# Caenorhabditis elegans NADPH--cytochrome P450 reductase (emb-8)

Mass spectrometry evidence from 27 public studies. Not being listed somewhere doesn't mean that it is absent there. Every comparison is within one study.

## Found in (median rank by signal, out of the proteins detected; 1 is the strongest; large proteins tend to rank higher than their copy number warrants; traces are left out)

intestine: no. 360 of 2100 (1 study)
larva: no. 510 of 3300 (1 study)
young adult: no. 640 of 4900 (3 studies, 600 to 830)
whole animal: no. 700 of 4300 (5 studies, 200 to 870)
whole body: no. 850 of 5100 (5 studies, 460 to 1800)
dauer larva: no. 740 of 3100 (1 study)
L4 larva: no. 640 of 1700 (1 study)
whole organism: no. 1100 of 4100 (6 studies, 810 to 1400)
adult worm: no. 1100 of 2100 (1 study)
gonad: no. 1700 of 2500 (1 study)

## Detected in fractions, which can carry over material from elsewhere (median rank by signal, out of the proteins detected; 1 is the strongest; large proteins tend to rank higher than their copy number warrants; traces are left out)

whole animal, polysomes: no. 460 of 2900 (1 study)
whole animal, insoluble fraction: no. 740 of 3900 (1 study)
whole-animal lysate, insoluble fraction: no. 630 of 2700 (1 study)

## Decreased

adult day 10 vs adult day 1, in single whole adult Caenorhabditis elegans worms: 2.2× (n=10)
adult day 10 vs adult day 5, in single whole adult Caenorhabditis elegans worms: 1.5× (n=10)
UV-B (60 mJ/cm2, 6 h) vs mock treatment, in whole L1 larvae of Caenorhabditis elegans (wild type N2): 1.6× (n=5)
UV-B (60 mJ/cm2, 6 h) vs mock treatment, in whole L1 larvae of Caenorhabditis elegans lin-52(n771) mutants: 1.5× (n=5)
day 6 vs day 0, wild type, in insoluble protein aggregates from Caenorhabditis elegans: 1.6× (n=3)
adult day 12 vs adult day 2, both control RNAi, in whole adult Caenorhabditis elegans worms fed E. coli HT115: 1.6× (n=5)
200 µg/mL silica nanoparticles vs water mock control, in whole 4-day-old adult Caenorhabditis elegans EG1285 unc-47p::GFP GABAergic reporter worms: 2× (n=6)

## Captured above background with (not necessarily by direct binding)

Sip1 pull-down vs pre-immune serum control, at 20 °C, in antiserum co-immunoprecipitations from lysate of mixed-stage Caenorhabditis elegans worms: 7.7× (n=3)
Hsp16.2 pull-down vs pre-immune serum control, at 20 °C, in antiserum co-immunoprecipitations from lysate of mixed-stage Caenorhabditis elegans worms: 9× (n=3)
Sip1 pull-down vs pre-immune serum control, at 37 °C, in antiserum co-immunoprecipitations from lysate of mixed-stage Caenorhabditis elegans worms: 3× (n=3)
Hsp16.2 pull-down vs pre-immune serum control, at 37 °C, in antiserum co-immunoprecipitations from lysate of mixed-stage Caenorhabditis elegans worms: 2.9× (n=3)
TurboID::NPP-14 pull-down vs TurboID::PIE-1 3'UTR control, in TurboID proximity-labelling pull-downs from adult Caenorhabditis elegans: 4.7× (n=3)

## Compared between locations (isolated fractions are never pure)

gonad vs intestine, single-worm tissue, in Caenorhabditis elegans: 41× lower (n=6)
gonad vs intestine, tissue pooled from five worms, in Caenorhabditis elegans: 26× lower (n=4)
gonad vs intestine, in Caenorhabditis elegans: 33× lower (n=3)